Bacillus subtilis Uncharacterized protein YfmG (yfmG)

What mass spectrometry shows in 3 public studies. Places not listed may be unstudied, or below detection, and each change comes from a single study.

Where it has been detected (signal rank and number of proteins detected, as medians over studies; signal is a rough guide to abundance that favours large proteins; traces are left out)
* cultured cells	no. 630 of 1600 (2 studies, 520 to 740)
* pellicle biofilm	no. 880 of 2500 (1 study)

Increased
* stressosome component deletion vs wild type, untreated, in Bacillus subtilis PY79 cells with clean deletion of rsbRA-rsbS and all other stressosome components vs Bacillus subtilis PY79 wild-type cells: 1.6x (n=3)
* 20 h vs 8 h of biofilm growth, in pellicle biofilm of Bacillus subtilis NCIB 3610: 11x (n=3)
* 32 h vs 8 h of biofilm growth, in pellicle biofilm of Bacillus subtilis NCIB 3610: 18x (n=3)

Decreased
* 75 g/L surfactin (10 min) vs untreated, in Bacillus subtilis strain 168 (KM0) cells grown in mineral salt medium: 1.6x (n=3)
* 3% ethanol (60 min) vs untreated, in stressosome deletion strain, in Bacillus subtilis PY79 cells with clean deletion of rsbRA-rsbS and all other stressosome components: 1.8x (n=3)
* 3% ethanol (60 min) vs untreated, in rsbRA/rsbS stop-codon strain, in Bacillus subtilis PY79 cells with stop codons in rsbRA and rsbS and deletion of other stressosome components: 1.7x (n=3)